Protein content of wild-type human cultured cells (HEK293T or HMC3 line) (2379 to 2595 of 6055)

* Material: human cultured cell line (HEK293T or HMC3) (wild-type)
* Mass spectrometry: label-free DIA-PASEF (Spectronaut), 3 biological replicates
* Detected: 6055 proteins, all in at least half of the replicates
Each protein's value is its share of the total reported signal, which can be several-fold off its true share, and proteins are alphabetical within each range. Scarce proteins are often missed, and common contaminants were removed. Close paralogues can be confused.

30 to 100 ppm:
* AAMDC Mth938 domain-containing protein
* AAMP Angio-associated migratory cell protein
* ABCB7 Iron-sulfur clusters transporter ABCB7, mitochondrial
* ABT1 Activator of basal transcription 1
* ACADSB Short/branched chain specific acyl-CoA dehydrogenase, mitochondrial
* ACOT9 Acyl-coenzyme A thioesterase 9, mitochondrial
* ACTR6 Actin-related protein 6
* AHCTF1 Protein ELYS
* ANKRD17 Ankyrin repeat domain-containing protein 17
* AP2A2 AP-2 complex subunit alpha-2
* ARF5 ADP-ribosylation factor 5
* ARFGAP1 ADP-ribosylation factor GTPase-activating protein 1
* ARFIP2 Arfaptin-2
* ARIH1 E3 ubiquitin-protein ligase ARIH1
* ARIH2 E3 ubiquitin-protein ligase ARIH2
* ARPC5L Actin-related protein 2/3 complex subunit 5-like protein
* ASCC3 Activating signal cointegrator 1 complex subunit 3
* ASF1A Histone chaperone ASF1A
* ATG7 Ubiquitin-like modifier-activating enzyme ATG7
* ATL2 Atlastin-2
* ATP13A1 Endoplasmic reticulum transmembrane helix translocase
* ATP2B4 Plasma membrane calcium-transporting ATPase 4
* ATP6AP1 V-type proton ATPase subunit S1
* ATP6V1C1 V-type proton ATPase subunit C 1
* BAIAP2L1 BAR/IMD domain-containing adapter protein 2-like 1
* BCKDK Branched-chain alpha-ketoacid dehydrogenase kinase
* BCL2L13 Bcl-2-like protein 13
* BLOC1S2 Biogenesis of lysosome-related organelles complex 1 subunit 2
* BMS1 Ribosome biogenesis protein BMS1 homolog
* C12orf57 Protein C10
* CC2D1A Coiled-coil and C2 domain-containing protein 1A
* CD276 CD276 antigen
* CDCA8 Borealin
* CDK5RAP2 CDK5 regulatory subunit-associated protein 2
* CENPV Centromere protein V
* CEP170 Centrosomal protein of 170 kDa
* CHAMP1 Chromosome alignment-maintaining phosphoprotein 1
* CHMP2A Charged multivesicular body protein 2a
* CHP1 Calcineurin B homologous protein 1
* CHTOP Chromatin target of PRMT1 protein
* CMC2 COX assembly mitochondrial protein 2 homolog
* CNOT10 CCR4-NOT transcription complex subunit 10
* COA7 Cytochrome c oxidase assembly factor 7
* COG1 Conserved oligomeric Golgi complex subunit 1
* COG4 Conserved oligomeric Golgi complex subunit 4
* COMT Catechol O-methyltransferase
* COX15 Heme A synthase COX15
* CREBBP CREB-binding protein
* CRYZL1 Quinone oxidoreductase-like protein 1
* CTH Cystathionine gamma-lyase
* CTNNB1 Catenin beta-1
* CTPS2 CTP synthase 2
* CUSTOS Protein CUSTOS
* CUTC Copper homeostasis protein cutC homolog
* CWF19L1 CWF19-like protein 1
* DCAKD Dephospho-CoA kinase domain-containing protein
* DCUN1D5 DCN1-like protein 5
* DHCR7 7-dehydrocholesterol reductase
* DHX38 Pre-mRNA-splicing factor ATP-dependent RNA helicase PRP16
* DLGAP5 Disks large-associated protein 5
* DMAP1 DNA methyltransferase 1-associated protein 1
* DNAJC3 DnaJ homolog subfamily C member 3
* DPP3 Dipeptidyl peptidase 3
* DRIP4 Dopamine receptor interacting protein 4
* DST Dystonin
* EARS2 Nondiscriminating glutamyl-tRNA synthetase EARS2, mitochondrial
* EEA1 Early endosome antigen 1
* EIF1AD Probable RNA-binding protein EIF1AD
* EIF2AK2 Interferon-induced, double-stranded RNA-activated protein kinase
* EIF4E2 Eukaryotic translation initiation factor 4E type 2
* EIF4ENIF1 Eukaryotic translation initiation factor 4E transporter
* ETFDH Electron transfer flavoprotein-ubiquinone oxidoreductase, mitochondrial
* FAM120A Constitutive coactivator of PPAR-gamma-like protein 1
* FBXO7 F-box only protein 7
* FLYWCH2 FLYWCH family member 2
* GALM Galactose mutarotase
* GBA1 Lysosomal acid glucosylceramidase
* GCLC Glutamate--cysteine ligase catalytic subunit
* GCSH Glycine cleavage system H protein, mitochondrial
* GEMIN7 Gem-associated protein 7
* GID8 Glucose-induced degradation protein 8 homolog
* GMPR2 GMP reductase 2
* GNA11 Guanine nucleotide-binding protein subunit alpha-11
* GNL2 Nucleolar GTP-binding protein 2
* GOLGB1 Golgin subfamily B member 1
* GSK3A Glycogen synthase kinase-3 alpha
* GTF2H3 General transcription factor IIH subunit 3
* GUK1 Guanylate kinase
* HDDC3 Guanosine-3',5'-bis(diphosphate) 3'-pyrophosphohydrolase MESH1
* HEBP1 Heme-binding protein 1
* HLA-B HLA class I histocompatibility antigen, B alpha chain
* IDH3B Isocitrate dehydrogenase [NAD] subunit beta, mitochondrial
* IGF2R Cation-independent mannose-6-phosphate receptor
* ISG20L2 Interferon-stimulated 20 kDa exonuclease-like 2
* IVD Isovaleryl-CoA dehydrogenase, mitochondrial
* JMJD6 Bifunctional arginine demethylase and lysyl-hydroxylase JMJD6
* KDM1A Lysine-specific histone demethylase 1A
* KIF5C Kinesin heavy chain isoform 5C
* LACTB2 Endoribonuclease LACTB2
* LARS2 Leucine--tRNA ligase, mitochondrial
* LCLAT1 Lysocardiolipin acyltransferase 1
* LGMN Legumain
* LIG3 DNA ligase 3
* LRPAP1 Alpha-2-macroglobulin receptor-associated protein
* LSM1 U6 snRNA-associated Sm-like protein LSm1
* MAIP1 m-AAA protease-interacting protein 1, mitochondrial
* MAP2K6 Dual specificity mitogen-activated protein kinase kinase 6
* MAVS Mitochondrial antiviral-signaling protein
* METTL3 N(6)-adenosine-methyltransferase catalytic subunit METTL3
* MFAP1 Microfibrillar-associated protein 1
* MIA3 Transport and Golgi organization protein 1 homolog
* MIS18A Protein Mis18-alpha
* MOV10 Helicase MOV-10
* MRM3 rRNA methyltransferase 3, mitochondrial
* MRPL16 Large ribosomal subunit protein uL16m
* MRPL17 Large ribosomal subunit protein bL17m
* MRPL19 Large ribosomal subunit protein bL19m
* MRPL4 Large ribosomal subunit protein uL4m
* MRPL44 Large ribosomal subunit protein mL44
* MRPS10 Small ribosomal subunit protein uS10m
* MRPS16 Small ribosomal subunit protein bS16m
* MRPS30 Large ribosomal subunit protein mL65
* MSTO1 Protein misato homolog 1
* MUT Methylmalonyl-CoA mutase, mitochondrial
* NAA20 N-alpha-acetyltransferase 20
* NAGK N-acetyl-D-glucosamine kinase
* NDUFA7 NADH dehydrogenase [ubiquinone] 1 alpha subcomplex subunit 7
* NECAP1 Adaptin ear-binding coat-associated protein 1
* NEK9 Serine/threonine-protein kinase Nek9
* NIT1 Deaminated glutathione amidase
* NOM1 Nucleolar MIF4G domain-containing protein 1
* NR2C2AP Nuclear receptor 2C2-associated protein
* NT5C 5'(3')-deoxyribonucleotidase, cytosolic type
* NUDT12 NAD-capped RNA hydrolase NUDT12
* NUP54 Nucleoporin p54
* NVL Nuclear valosin-containing protein-like
* OCRL Inositol polyphosphate 5-phosphatase OCRL
* OSBPL9 Oxysterol-binding protein-related protein 9
* OVCA2 Esterase OVCA2
* P4HA1 Prolyl 4-hydroxylase subunit alpha-1
* PAIP1 Polyadenylate-binding protein-interacting protein 1
* PAK1 Serine/threonine-protein kinase PAK 1
* PAK4 Serine/threonine-protein kinase PAK 4
* PALS2 Protein PALS2
* PBRM1 Protein polybromo-1
* PC Pyruvate carboxylase, mitochondrial
* PDCD4 Programmed cell death protein 4
* PDLIM5 PDZ and LIM domain 5, isoform CRA_c
* PIH1D1 PIH1 domain-containing protein 1
* PLA2G4A Cytosolic phospholipase A2
* PLOD1 Procollagen-lysine,2-oxoglutarate 5-dioxygenase 1
* PLOD2 Procollagen-lysine,2-oxoglutarate 5-dioxygenase 2
* PPWD1 Peptidylprolyl isomerase domain and WD repeat-containing protein 1
* PRKAA1 5'-AMP-activated protein kinase catalytic subunit alpha-1
* PTK2 Focal adhesion kinase 1
* PTK7 Inactive tyrosine-protein kinase 7
* PUS7 Pseudouridylate synthase 7 homolog
* RAB3GAP2 Rab3 GTPase-activating protein non-catalytic subunit
* RBX1 E3 ubiquitin-protein ligase RBX1
* RECQL ATP-dependent DNA helicase Q1
* RNASEH2B Ribonuclease H2 subunit B
* RNF181 E3 ubiquitin-protein ligase RNF181
* RPAP3 RNA polymerase II-associated protein 3
* RPRD2 Regulation of nuclear pre-mRNA domain-containing protein 2
* RPS6KA3 Ribosomal protein S6 kinase alpha-3
* SARS2 Serine--tRNA ligase, mitochondrial
* SCCPDH Saccharopine dehydrogenase-like oxidoreductase
* SCYL2 SCY1 like pseudokinase 2
* SDAD1 Protein SDA1 homolog
* SHMT1 Serine hydroxymethyltransferase, cytosolic
* SIN3A Paired amphipathic helix protein Sin3a
* SLC25A1 Tricarboxylate transport protein, mitochondrial
* SLU7 Pre-mRNA-splicing factor SLU7
* SMAD4 Mothers against decapentaplegic homolog 4
* SPTLC1 Serine palmitoyltransferase 1
* SPTLC2 Serine palmitoyltransferase 2
* STAMBP STAM-binding protein
* STK25 Serine/threonine-protein kinase 25
* STRN Striatin
* SUZ12 Polycomb protein SUZ12
* TACC3 Transforming acidic coiled-coil-containing protein 3
* TBC1D13 TBC1 domain family member 13
* TBK1 Serine/threonine-protein kinase TBK1
* TCEB3 Elongin-A
* TFIP11 Tuftelin-interacting protein 11
* TMED9 Transmembrane emp24 domain-containing protein 9
* TMEM11 Transmembrane protein 11, mitochondrial
* TMEM115 Transmembrane protein 115
* TMUB1 Transmembrane and ubiquitin-like domain-containing protein 1
* TNKS1BP1 182 kDa tankyrase-1-binding protein
* TOE1 Target of EGR1 protein 1
* TOR1AIP2 Torsin-1A-interacting protein 2
* TPX2 Targeting protein for Xklp2
* TRAPPC4 Trafficking protein particle complex subunit 4
* TRMT2A tRNA (uracil-5-)-methyltransferase homolog A
* TRMT61A tRNA (adenine(58)-N(1))-methyltransferase catalytic subunit TRMT61A
* UBR5 E3 ubiquitin-protein ligase UBR5
* UBXN4 UBX domain-containing protein 4
* UGGT1 UDP-glucose:glycoprotein glucosyltransferase 1
* URB1 Nucleolar pre-ribosomal-associated protein 1
* USP15 Ubiquitin carboxyl-terminal hydrolase 15
* USP22 Ubiquitin carboxyl-terminal hydrolase 22
* VAMP7 Vesicle-associated membrane protein 7
* VPS36 Vacuolar protein-sorting-associated protein 36
* WDHD1 WD repeat and HMG-box DNA-binding protein 1
* WDR26 WD repeat domain 26
* WDR70 WD repeat-containing protein 70
* WDR73 Integrator complex assembly factor WDR73
* WRNIP1 ATPase WRNIP1
* YOD1 Ubiquitin thioesterase OTU1
* YTHDC1 YTH domain-containing protein 1
* ZBTB10 Zinc finger and BTB domain-containing protein 10
* ZFPL1 Zinc finger protein-like 1
* ZMYM4 Zinc finger MYM-type protein 4
* ZNF280C Zinc finger protein 280C
* ZNF512 Zinc finger protein 512
* ZNF598 E3 ubiquitin-protein ligase ZNF598